Soybean (Glycine max) leaf proteome after 21 days of Tetranychus urticae infestation versus uninfested controls

The mite feeds by piercing mesophyll cells, causing chlorosis and oxidative damage. Plant defences against it depend largely on the jasmonic acid pathway, which involves lipoxygenase, allene oxide synthase and allene-oxide cyclase acting on fatty acids released from membranes.

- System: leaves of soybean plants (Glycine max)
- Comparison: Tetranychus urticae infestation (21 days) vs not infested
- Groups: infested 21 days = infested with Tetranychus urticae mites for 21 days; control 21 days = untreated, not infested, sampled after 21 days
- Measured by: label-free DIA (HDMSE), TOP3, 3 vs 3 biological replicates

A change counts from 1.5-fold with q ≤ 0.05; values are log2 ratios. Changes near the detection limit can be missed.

Of 873 proteins tested, 158 were higher and 114 lower in “infested 21 days” than in “control 21 days”.

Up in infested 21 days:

| Symbol | Protein id | Protein | Log2 ratio | Same direction in |
| --- | --- | --- | --- | --- |
| LOC100500098 | I1LYS4 | Uncharacterized protein | +4.1 | 3/3 |
| GLYMA_14G038500 | K7M4T1 | Cysteine proteinase inhibitor | +3.9 | 3/3 |
| GLYMA_08G189600 | K7L7J7 | Lipoxygenase | +3.9 | 3/3 |
| GLYMA_03G050100 | I1JL80 | Ferritin | +3.8 | 3/3 |
| LOC100792252 | I1MNK0 | 33 kDa subunit of oxygen evolving system of photosystem II | +3.7 | 3/3 |
| GF14A | Q96450 | 14-3-3-like protein A | +3.7 | 3/3 |
| LOC100802459 | I1KH70 | Lipoxygenase | +3.6 | 3/3 |
| LOC100811802 | A0A0R0KSS1 | PKS_ER domain-containing protein | +3.3 | 3/3 |
| HSP26-A | P32110 | Probable glutathione S-transferase | +3.2 | 3/3 |
| Q948P5 | Q948P5 | Ferritin-4, chloroplastic | +3.2 | 3/3 |
| psbB | Q2PMQ9 | Photosystem II CP47 reaction center protein | +3.2 | 3/3 |
| LOC100499879 | I1K7N6 | Thioredoxin domain-containing protein | +2.9 | 3/3 |
| petB | Q2PMQ5 | Cytochrome b6 | +2.8 | 3/3 |
| GLYMA_13G216600 | A0A0R0GRW1 | Uncharacterized protein | +2.7 | 3/3 |
| LOC100808412 | K7LQ97 | Carboxypeptidase | +2.6 | 3/3 |
| psaA | Q2PMU3 | Photosystem I P700 chlorophyll a apoprotein A1 | +2.6 | 3/3 |
| GLYMA_02G008700 | A0A0R0KXB0 | Methionine adenosyltransferase | +2.6 | 3/3 |
| LOX1.4 | P24095 | Seed linoleate 9S-lipoxygenase | +2.5 | 3/3 |
| LOC100775292 | I1LPC9 | (1->3)-beta-glucan endohydrolase | +2.5 | 3/3 |
| LOC100791274 | I1N5R5 | PKS_ER domain-containing protein | +2.5 | 3/3 |
| GLYMA_14G038300 | A0A0R0G8Z2 | Cysteine proteinase inhibitor | +2.5 | 3/3 |
| LOC100820327 | I1LC20 | Chlorophyll a-b binding protein, chloroplastic | +2.4 | 3/3 |
| GSTL2 | A0A0R0I0I4 | GST N-terminal domain-containing protein | +2.4 | 3/3 |
| GmSGT3 | D4Q9Z5 | Soyasaponin III rhamnosyltransferase | +2.4 | 3/3 |
| GLYMA_02G215700 | I1JH15 | ZnMc domain-containing protein | +2.4 | 3/3 |
| LOC100794944 | C6T8S8 | Chlorophyll a-b binding protein, chloroplastic | +2.3 | 3/3 |
| LOC100803358 | I1MD20 | Lipoxygenase | +2.3 | 3/3 |
| LOC100814557 | I1M6U4 | Lipocln_cytosolic_FA-bd_dom domain-containing protein | +2.3 | 3/3 |
| LOC100805334 | I1J4K5 | Uncharacterized protein | +2.2 | 3/3 |
| psaB | Q2PMU2 | Photosystem I P700 chlorophyll a apoprotein A2 | +2.2 | 3/3 |
| GLYMA_02G303000 | I1JJM3 | Fructose-bisphosphate aldolase | +2.2 | 3/3 |
| LOC100804547 | I1K6M9 | Thaumatin-like protein | +2.2 | 3/3 |
| GLYMA_17G039100 | I1MRW8 | S-adenosylmethionine synthase | +2.2 | 3/3 |
| LOC100800029 | I1KZW8 | PAP_fibrillin domain-containing protein | +2.1 | 3/3 |
| LOC100783078 | I1L6A2 | Isopentenyl-diphosphate Delta-isomerase | +2.1 | 3/3 |
| LOC100302722 | C7S8D5 | Germin-like protein | +2.1 | 3/3 |
| LOC100817424 | I1MKC8 | Starch synthase, chloroplastic/amyloplastic | +2.1 | 3/3 |
| GLYMA_18G041100 | A0A0R0EVJ4 | Glutamine synthetase | +2.0 | 3/3 |
| CYN | I1L7G1 | Cyanate hydratase | +2.0 | 3/3 |
| LOC100812280 | I1J836 | ATP-dependent Clp protease proteolytic subunit | +2.0 | 3/3 |
| LOC100499779 | C6SWF6 | Embryo-specific protein ATS3B | +1.9 | 3/3 |
| LOC100799162 | I1N362 | Peroxidase | +1.9 | 3/3 |
| LOC100791503 | I1MC68 | Cysteine proteinase | +1.9 | 3/3 |
| KTI-2 | B1ACD5 | Kunitz trypsin protease inhibitor | +1.8 | 3/3 |
| LOC100816053 | I1JE17 | Glycosyltransferase | +1.8 | 3/3 |
| LOC100499665 | A0A0R0KP25 | 40S ribosomal protein S14 | +1.8 | 2/2 |
| LOC100790356 | I1JGR5 | Heat shock 70 kDa protein | +1.8 | 3/3 |
| LOC100805754 | I1LLR5 | Gamma-interferon-inducible lysosomal thiol reductase | +1.8 | 3/3 |
| KTI-3 | B1ACD3 | Putative Kunitz trypsin protease inhibitor | +1.7 | 3/3 |
| LOC100527770 | C6T5C9 | Stress-response A/B barrel domain-containing protein | +1.7 | 3/3 |
| LOC100807355 | I1JZ64 | Photosystem II 22 kDa protein, chloroplastic | +1.7 | 3/3 |
| LOC100305752 | C6SWI3 | Photosystem II 10 kDa polypeptide, chloroplastic | +1.7 | 3/3 |
| GLYMA_19G242300 | I1NC67 | Cysteine synthase | +1.7 | 3/3 |
| LOC106796332 | A0A0R4J5E9 | Peroxidase | +1.7 | 3/3 |
| LOC100527652 | I1MWP7 | Cytochrome b-c1 complex subunit 7 | +1.7 | 3/3 |
| LOC100817263 | I1L4R3 | Dirigent protein | +1.7 | 3/3 |
| LOC100305918 | I1N528 | PsbP domain-containing protein | +1.7 | 3/3 |
| GSTL5 | Q9FQ95 | In2-1 protein | +1.6 | 3/3 |
| LOC100788618 | I1NAT5 | Peptidase A1 domain-containing protein | +1.6 | 3/3 |
| GLYMA_14G070500 | I1M877 | Thioredoxin domain-containing protein | +1.6 | 3/3 |
| psbC | Q2PMT9 | Photosystem II CP43 reaction center protein | +1.6 | 3/3 |
| GLYMA_15G008800 | I1MCG6 | Embryo-specific protein 3 | +1.6 | 3/3 |
| DHAR2 | A0A0R0HKG9 | Glutathione transferase | +1.5 | 3/3 |
| LOC100782924 | I1MYI8 | Glyceraldehyde-3-phosphate dehydrogenase | +1.5 | 3/3 |
| GLYMA_07G214700 | I1KM16 | caffeoyl-CoA O-methyltransferase | +1.5 | 3/3 |
| GLYMA_09G038200 | I1L0T1 | small monomeric GTPase | +1.5 | 3/3 |
| AOC6 | F6KBT6 | Allene-oxide cyclase | +1.5 | 3/3 |
| LOC100799817 | I1KYX0 | Uncharacterized protein | +1.5 | 3/3 |
| GLYMA_14G038200 | C6SV68 | Cysteine proteinase inhibitor | +1.4 | 3/3 |
| LOC100812790 | I1MFN0 | Fumarylacetoacetase | +1.4 | 3/3 |
| GLYMA_01G127200 | I1J7J5 | Dirigent protein | +1.4 | 2/2 |
| DRR1 | C6SX05 | Dirigent protein | +1.4 | 3/3 |
| LOC100789705 | I1NFS4 | ATP synthase subunit beta | +1.3 | 3/3 |
| apx2 | Q76LA6 | L-ascorbate peroxidase | +1.3 | 3/3 |
| WBb98N11.9 | C6T049 | WBb98N11.9 protein | +1.3 | 3/3 |
| LOC100785447 | A0A0R0KIX6 | PsbP domain-containing protein | +1.3 | 3/3 |
| RBCS2 | P12468 | Ribulose bisphosphate carboxylase small subunit, chloroplastic 2 | +1.3 | 3/3 |
| GLYMA_03G190400 | A0A0R0KL47 | Glutaredoxin-dependent peroxiredoxin | +1.3 | 3/3 |
| LOC100778498 | I1JXI9 | Proteasome subunit beta | +1.3 | 3/3 |
| GLYMA_17G254200 | A0A0R0FSI6 | Thioredoxin domain-containing protein | +1.3 | 3/3 |
| LOC100788687 | I1KAB7 | Protein disulfide-isomerase | +1.3 | 3/3 |
| LOC100305601 | A0A0R0H7E5 | NAD(P)H dehydrogenase (quinone) | +1.3 | 3/3 |
| GLYMA_03G222100 | A0A0R4J2Y8 | Uncharacterized protein | +1.2 | 3/3 |
| LOC102670317 | I1JRM5 | Aldo_ket_red domain-containing protein | +1.2 | 3/3 |
| LOC100802847 | I1MKN2 | Glyoxylate/succinic semialdehyde reductase 1 | +1.2 | 3/3 |
| GLYMA_07G115400 | I1KJJ3 | Patatin | +1.2 | 3/3 |
| LOC100500058 | C6SZX0 | ML domain-containing protein | +1.1 | 3/3 |
| LOC100816880 | I1KUQ6 | Lipoxygenase | +1.1 | 3/3 |
| LOC100790249 | I1LU40 | DLH domain-containing protein | +1.1 | 3/3 |
| GLYMA_13G347800 | I1M599 | Lipoxygenase | +1.1 | 3/3 |
| P24099 | P24099 | Glutamine synthetase cytosolic isozyme 1 | +1.1 | 3/3 |
| GLYMA_06G170300 | I1KC33 | Purple acid phosphatase | +1.1 | 3/3 |
| GLYMA_07G034800 | I1KH67 | Lipoxygenase | +1.1 | 3/3 |
| GLYMA_03G123100 | I1JN14 | PsbP domain-containing protein | +1.1 | 3/3 |
| CAB3 | C6TLM4 | Chlorophyll a-b binding protein, chloroplastic | +1.1 | 3/3 |
| LOC100815867 | I1JG19 | PAP_fibrillin domain-containing protein | +1.1 | 3/3 |
| LOC100776864 | I1N2I4 | NAD(P)-bd_dom domain-containing protein | +1.0 | 3/3 |
| GLYMA_08G200200 | A0A368UIN5 | Acid phosphatase | +1.0 | 3/3 |
| LOC100802238 | I1JZ46 | L-ascorbate peroxidase | +1.0 | 3/3 |
| P12471 | P12471 | Chlorophyll a-b binding protein, chloroplastic | +1.0 | 3/3 |
| GLYMA_08G061200 | I1KQS0 | NAD(P)H dehydrogenase (quinone) | +0.9 | 3/3 |
| GLYMA_07G115900 | I1KJI7 | Nucleoside diphosphate kinase | +0.9 | 3/3 |
| GLYMA_04G045000 | A0A0R4J336 | Adenine phosphoribosyltransferase | +0.9 | 3/3 |
| LOC100305503 | C6SVD0 | Uncharacterized protein | +0.7 | 3/3 |

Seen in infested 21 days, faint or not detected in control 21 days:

| Gene | Accession | Name | Replicates detected |
| --- | --- | --- | --- |
| GLYMA_05G103600 | A0A0R0JYS9 | Peroxidase | 3/3 |
| GLYMA_17G046500 | I1MS47 | Thioredoxin-dependent peroxiredoxin | 3/3 |
| GLYMA_19G007700 | I1N5Q8 | Carbonic anhydrase | 3/3 |
| LOC100815664 | A0A0R0FHY5 | Alpha-amylase | 3/3 |
| AOC4 | F6KBT4 | Allene-oxide cyclase | 3/3 |
| LOC100777979 | I1LUF0 | Photosystem II repair protein PSB27-H1, chloroplastic | 3/3 |
| LOC100814810 | A0A0R0L1Z4 | Fe2OG dioxygenase domain-containing protein | 3/3 |
| LOC100806895 | I1MFL4 | PAP_fibrillin domain-containing protein | 3/3 |
| LOC100816901 | A0A0R4J2H4 | PKS_ER domain-containing protein | 3/3 |
| PR1-8 | K7M9X3 | SCP domain-containing protein | 3/3 |
| LOC100776890 | I1N8W6 | (1->3)-beta-glucan endohydrolase | 3/3 |
| LOC100803945 | I1JC28 | Carbonic anhydrase | 3/3 |
| LOC100796207 | I1ND63 | LRRNT_2 domain-containing protein | 3/3 |
| LOC100800753 | C6TEE8 | Uroporphyrinogen decarboxylase | 3/3 |
| LOC100500068 | C6SZZ5 | Histone H2A | 3/3 |
| GLYMA_03G098900 | I1JMF7 | PKS_ER domain-containing protein | 3/3 |
| LOC100811955 | I1LI48 | Aconitate hydratase | 3/3 |
| GLYMA_10G298200 | I1LFL7 | Peptidyl-prolyl cis-trans isomerase | 3/3 |
| GLYMA_14G009300 | A0A368UH27 | Glucose-1-phosphate adenylyltransferase | 3/3 |
| GLYMA_07G140700 | I1KK68 | glutathione transferase | 3/3 |
| GLYMA_17G047200 | I1MS56 | 20 kDa chaperonin, chloroplastic | 3/3 |
| LOC100798965 | K7MJ53 | Cyanobacteria-specific protein | 3/3 |
| LOC100778506 | I1LRQ4 | Aconitate hydratase | 3/3 |
| LOC100818694 | A0A0R4J5M7 | Uncharacterized protein | 3/3 |
| GLYMA_17G124500 | A0A0R0FKF6 | Tr-type G domain-containing protein | 3/3 |
| LOC547734 | I1L1Q4 | Cysteine proteinase | 3/3 |
| GLYMA_14G153300 | A0A0R0GDC9 | Lipocalin/cytosolic fatty-acid binding domain-containing protein | 3/3 |
| LOC100780891 | K7K374 | Ribulose bisphosphate carboxylase/oxygenase activase AAA helical domain-containing protein | 3/3 |
| GLYMA_10G222400 | I1LDE1 | Peroxidase | 3/3 |
| ChlI2b | I1M038 | Mg-protoporphyrin IX chelatase | 3/3 |
| GLYMA_11G100800 | A0A368ULI9 | Photosystem II stability/assembly factor | 3/3 |
| GLYMA_16G218500 | I1MQM4 | Glutamate decarboxylase | 3/3 |
| GLYMA_11G031200 | I1LGN2 | Adenine phosphoribosyltransferase | 3/3 |
| LOC100813344 | I1KWV4 | alpha-D-xyloside xylohydrolase | 3/3 |
| GLYMA_16G150200 | A0A0R0FQX0 | Gp_dh_N domain-containing protein | 3/3 |
| GLYMA_16G082600 | K7MFX1 | Lipoxygenase | 3/3 |
| GLYMA_10G185900 | K7LK84 | Uncharacterized protein | 3/3 |
| GLYMA_18G242300 | K7MUH0 | Isopentenyl-diphosphate Delta-isomerase | 3/3 |
| GLYMA_19G047000 | A0A0R0EST5 | Ribulose bisphosphate carboxylase small subunit | 3/3 |
| SGF14n | K7LWG5 | 14_3_3 domain-containing protein | 3/3 |
| LOC100783877 | A0A0R0JPD9 | PDZ domain-containing protein | 3/3 |
| GLYMA_15G136800 | A0A0R0G0I7 | Small ribosomal subunit protein bS1c | 3/3 |
| LOC100499728 | I1LJX3 | Usp domain-containing protein | 3/3 |
| GLYMA_10G161700 | I1LBL0 | Aldo_ket_red domain-containing protein | 3/3 |
| LOC100800992 | I1NGD2 | Photosystem I reaction center subunit II, chloroplastic | 3/3 |
| LOC100778357 | I1LWV7 | UDP-arabinopyranose mutase | 3/3 |
| GLYI-1 | A0A0R0LAX1 | Glyoxalase I | 3/3 |
| GLYMA_19G078900 | A0A0R0EV63 | GTP_EFTU_D3 domain-containing protein | 3/3 |
| LOC100816213 | K7KA00 | Serine hydroxymethyltransferase | 3/3 |
| GLYMA_01G165700 | K7K480 | NAD_binding_1 domain-containing protein | 3/3 |
| GLYMA_05G141300 | K7KQ65 | (S)-2-hydroxy-acid oxidase | 3/3 |
| LOC102667572 | K7L2A2 | Heat shock protein 70 | 3/3 |
| GS1alpha | I1L432 | Glutamine synthetase | 3/3 |
| GLYMA_02G085600 | K7K753 | C1_2 domain-containing protein | 3/3 |

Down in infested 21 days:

| Gene | Protein id | Protein | Log2 ratio | Same direction in |
| --- | --- | --- | --- | --- |
| LOX1.2 | P09439 | Seed linoleate 9S-lipoxygenase-2 | -4.8 | 3/3 |
| GLYMA_15G089000 | C6T9R1 | GDSL esterase/lipase | -2.7 | 3/3 |
| LOC100795966 | I1JFA6 | Epimerase domain-containing protein | -2.5 | 3/3 |
| LOC100817791 | I1MTV4 | Pentose-5-phosphate 3-epimerase | -2.4 | 3/3 |
| TUBB3 | Q2TFP1 | Tubulin beta chain | -2.4 | 3/3 |
| LOC100812952 | A0A0R4J574 | Serine hydroxymethyltransferase | -2.2 | 3/3 |
| GLYMA_04G228400 | I1JYI1 | Ribosom_S30AE_C domain-containing protein | -2.2 | 3/3 |
| TUFB1 | P46280 | Elongation factor Tu, chloroplastic | -2.1 | 3/3 |
| GLYMA_03G028000 | A0A368UIC9 | arginase | -2.1 | 3/3 |
| LOC100499895 | C6SXW7 | Developmentally-regulated plasma membrane polypeptide | -2.1 | 3/3 |
| GLYMA_17G208200 | I1MWQ0 | DUF642 domain-containing protein | -2.1 | 3/3 |
| GLYMA_17G125700 | C6F119 | Chloroplast RNA binding protein | -2.1 | 3/3 |
| LOC100807833 | I1MW49 | 5-methyltetrahydropteroyltriglutamate--homocysteine S-methyltransferase | -2.0 | 3/3 |
| LOC100787058 | I1K2I1 | Tubulin alpha chain | -2.0 | 3/3 |
| GLYMA_13G073200 | I1LWB8 | EF1_GNE domain-containing protein | -2.0 | 3/3 |
| LOC100790239 | I1LQL6 | NAD(P)-bd_dom domain-containing protein | -1.9 | 3/3 |
| LOC100808269 | I1NDS2 | FHA domain-containing protein | -1.9 | 3/3 |
| LOC100815070 | I1LZG1 | Fructose-bisphosphate aldolase | -1.8 | 3/3 |
| GLYMA_01G197700 | K7K4T0 | Malate dehydrogenase | -1.7 | 3/3 |
| LOC100790187 | I1JJP2 | Glucose-1-phosphate adenylyltransferase | -1.7 | 3/3 |
| LOC100499635 | C6ZJZ0 | Serine hydroxymethyltransferase | -1.6 | 3/3 |
| LOC100305976 | A0A0R0I8C1 | phosphoglycolate phosphatase | -1.6 | 3/3 |
| GLYMA_13G113200 | I1LY94 | Thioredoxin-dependent peroxiredoxin | -1.6 | 3/3 |
| GLYMA_08G124900 | I1KSN5 | PDZ domain-containing protein | -1.6 | 3/3 |
| GLYMA_16G089000 | I1MM99 | 1-deoxy-D-xylulose-5-phosphate reductoisomerase | -1.6 | 3/3 |
| LOC100781676 | I1LFG4 | Transketolase | -1.5 | 3/3 |
| GLYMA_15G262100 | A0A368UH36 | Phosphoglycerate kinase | -1.5 | 3/3 |
| LOC100784236 | I1K2Y0 | Tubulin beta chain | -1.5 | 3/3 |
| CAT5 | I1K7D3 | Catalase | -1.5 | 3/3 |
| LOC100795124 | I1N8N5 | PsbP domain-containing protein | -1.5 | 3/3 |
| GLYMA_14G049500 | I1M7I2 | Fe2OG dioxygenase domain-containing protein | -1.4 | 3/3 |
| LOC100794095 | I1K135 | Glyceraldehyde-3-phosphate dehydrogenase | -1.4 | 3/3 |
| LOC100817348 | A0A0R0ERF9 | Chlorophyll a-b binding protein, chloroplastic | -1.4 | 3/3 |
| GLYMA_03G128300 | A0A368UIE9 | Glutamine amidotransferase type-2 domain-containing protein | -1.4 | 3/3 |
| GLYMA_08G115100 | I1KSD0 | Tubulin alpha chain | -1.4 | 3/3 |
| LOC100799721 | I1NBQ5 | Epimerase domain-containing protein | -1.4 | 3/3 |
| LOC100789485 | K7MVD3 | Uncharacterized protein | -1.4 | 3/3 |
| accC-2 | O23960 | Biotin carboxylase | -1.4 | 3/3 |
| LOC100817028 | A0A0R0JKU3 | ATP synthase subunit b', chloroplastic | -1.3 | 3/3 |
| GLYMA_08G034300 | K7L4Q7 | Malic enzyme | -1.3 | 3/3 |
| LOC100785637 | A0A0R4J4S6 | NADPH-protochlorophyllide oxidoreductase | -1.3 | 3/3 |
| CAB2 | P09755 | Chlorophyll a-b binding protein 2, chloroplastic | -1.3 | 3/3 |
| GLYMA_16G043400 | A0A368UK88 | Apyrase | -1.3 | 3/3 |
| LOC100795228 | I1KP32 | Clp R domain-containing protein | -1.3 | 3/3 |
| LOC100783223 | I1KR46 | Chlorophyll a-b binding protein, chloroplastic | -1.3 | 3/3 |
| LOC100790623 | K7M322 | Aldo_ket_red domain-containing protein | -1.3 | 3/3 |
| LOC100819937 | I1MVN5 | Peroxidase | -1.3 | 3/3 |
| LOC100527532 | I1JPX8 | Fructose-bisphosphate aldolase | -1.2 | 3/3 |
| GLYMA_04G247700 | A0A0R0KHB4 | Delta-aminolevulinic acid dehydratase | -1.2 | 3/3 |
| LOC100780873 | I1MFC4 | Glutamine synthetase | -1.2 | 3/3 |
| GSA1 | P45621 | Glutamate-1-semialdehyde 2,1-aminomutase, chloroplastic | -1.2 | 3/3 |
| GLYMA_15G050200 | I1MDT4 | Actin | -1.2 | 3/3 |
| VSPB | P10743 | Stem 31 kDa glycoprotein | -1.2 | 3/3 |
| LOC100819124 | I1LNY2 | Ribosomal protein | -1.2 | 3/3 |
| LOC100798113 | I1N415 | phosphoglycolate phosphatase | -1.2 | 3/3 |
| LOC100806482 | C6T9R8 | Glyceraldehyde-3-phosphate dehydrogenase | -1.2 | 3/3 |
| GLYMA_12G061600 | A0A0R0H8T4 | RuBisCO_large domain-containing protein | -1.2 | 3/3 |
| PAP25 | G0T435 | Purple acid phosphatase | -1.1 | 3/3 |
| GLYMA_13G144800 | I1LZ92 | Adenosine kinase | -1.1 | 3/3 |
| LOC100820476 | I1L676 | phosphoglycolate phosphatase | -1.1 | 3/3 |
| LOC100305932 | C6SX81 | Ferredoxin | -1.1 | 3/3 |
| LOC100786735 | A0A0R4J5A7 | RNA helicase | -1.1 | 3/3 |
| atpF | Q2PMS9 | ATP synthase subunit b, chloroplastic | -1.1 | 3/3 |
| LOC100814531 | I1K0B0 | Purple acid phosphatase | -1.1 | 3/3 |
| LOC100813501 | A0A0R4J410 | Obg-like ATPase 1 | -1.1 | 3/3 |
| GLYMA_07G019900 | I1KGN9 | glyoxylate reductase (NADP(+)) | -1.1 | 3/3 |
| LOC100818219 | A0A0R0K5X0 | Malic enzyme | -1.0 | 3/3 |
| GLYMA_13G267900 | A0A0R0GUI6 | Uncharacterized protein | -1.0 | 3/3 |
| LOC547643 | I1MKZ0 | 5-methyltetrahydropteroyltriglutamate--homocysteine S-methyltransferase | -1.0 | 3/3 |
| P42-1 | Q84L66 | Putative NADH-dependent hydroxypyruvate reductase | -1.0 | 3/3 |
| FLBR | Q41219 | Leghemoglobin reductase | -1.0 | 3/3 |
| LOC100815063 | I1K0B2 | ATP synthase delta chain, chloroplastic | -1.0 | 3/3 |
| LOC100797948 | A0A0R4J4C8 | ATP synthase subunit beta | -0.9 | 3/3 |
| LOC100805786 | A0A0R4J653 | Transketolase | -0.9 | 3/3 |
| LOC100777528 | I1MXB2 | Glycine cleavage system P protein | -0.9 | 3/3 |
| LOC100787173 | I1JC65 | Aminotran_1_2 domain-containing protein | -0.9 | 3/3 |
| LOC100812398 | I1LZA5 | Triosephosphate isomerase, chloroplastic | -0.9 | 3/3 |
| LOC732565 | C6TK73 | Alanine--glyoxylate transaminase | -0.9 | 3/3 |
| GLYMA_05G243800 | I1K5E6 | WD_REPEATS_REGION domain-containing protein | -0.9 | 3/3 |
| VSPA | P15490 | Stem 28 kDa glycoprotein | -0.8 | 3/3 |
| GLYMA_15G026500 | A0A0R0G554 | Lipoxygenase | -0.8 | 3/3 |
| atpE | Q2PMU9 | ATP synthase epsilon chain, chloroplastic | -0.8 | 3/3 |
| LOC100499745 | C6SW43 | Photosystem II 10 kDa polypeptide, chloroplastic | -0.8 | 3/3 |
| LOC100802032 | A0A0R4J4B4 | Ferredoxin--NADP reductase, chloroplastic | -0.8 | 3/3 |

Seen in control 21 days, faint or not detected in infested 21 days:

| Gene | Accession | Name | Replicates detected |
| --- | --- | --- | --- |
| LOC100527056 | K7MCH3 | Photosystem I reaction center subunit psaK, chloroplastic | 3/3 |
| ALDH5F2 | I1MJE1 | Succinate-semialdehyde dehydrogenase | 3/3 |
| AOC3 | F6KBT3 | Allene-oxide cyclase | 3/3 |
| LOC100305466 | C6SV66 | Histone H3 | 3/3 |
| GLYMA_06G150100 | I1KBG2 | Actin | 3/3 |
| LOC100817154 | I1LMX6 | Uroporphyrinogen decarboxylase | 3/3 |
| GLYMA_07G208700 | I1KLW3 | CCG-binding protein 1 | 3/3 |
| P25096 | P25096 | Protein P21 | 3/3 |
| GLYMA_05G152000 | I1K3S5 | Adenosylhomocysteinase | 3/3 |
| LOC100787080 | I1M3V1 | Uncharacterized protein | 3/3 |
| LOC100787210 | I1LN30 | Adenosylhomocysteinase | 3/3 |
| LOC106794127 | I1KPH7 | V-type proton ATPase subunit E | 3/3 |
| LOC100797324 | I1KGS6 | ACT domain-containing protein | 3/3 |
| LOC100814084 | I1L564 | ATP-dependent Clp protease proteolytic subunit | 3/3 |
| LOC100803327 | I1KB15 | Ribosom_S30AE_C domain-containing protein | 3/3 |
| LOC100170705 | I1JZ43 | Protein disulfide-isomerase | 3/3 |
| GLYMA_08G115800 | A0A0R4J3S4 | 14_3_3 domain-containing protein | 3/3 |
| LOC100795673 | I1JTW7 | Glycine cleavage system P protein | 3/3 |
| LOC100810088 | I1M443 | Aconitate hydratase | 3/3 |
| LOC100806498 | K7N517 | Epimerase domain-containing protein | 3/3 |
| GLYMA_19G098800 | A0A368UGG3 | Aldo_ket_red domain-containing protein | 3/3 |
| LOC100783822 | I1N541 | Heat shock cognate 70 kDa protein | 3/3 |
| GLYMA_17G226900 | A0A0R0FQ08 | Glycine dehydrogenase (aminomethyl-transferring) | 3/3 |
| GLYMA_08G014200 | I1KPA1 | Tubulin beta chain | 3/3 |
| SGF14e | E9KNA7 | SGF14e | 3/3 |
| GSTL6 | I1LYZ1 | Lambda class glutathione S-transferase | 3/3 |
| LOC100793264 | K7KYB2 | Aconitate hydratase | 3/3 |
| GLYMA_03G248700 | A0A0R0KVU5 | Aldo_ket_red domain-containing protein | 3/3 |
| GLYMA_14G173500 | A0A0R0GP54 | Lipoxygenase domain-containing protein | 3/3 |
| GLYMA_05G080800 | I1K1S1 | peptidylprolyl isomerase | 3/3 |

Proteins that rise in infested leaves include several lipoxygenases, the jasmonate-pathway enzyme allene-oxide cyclase AOC4, cysteine proteinase inhibitors, a PR-1-type protein, beta-1,3-glucanases and ferritins, all typical of an induced anti-herbivore defence response. Tubulins, photorespiratory enzymes such as serine hydroxymethyltransferase and phosphoglycolate phosphatase, and catalase CAT5 are among those that fall. Some photosystem proteins move upward while others move downward, so isoform-level changes should not be read as a simple gain or loss of photosynthetic capacity.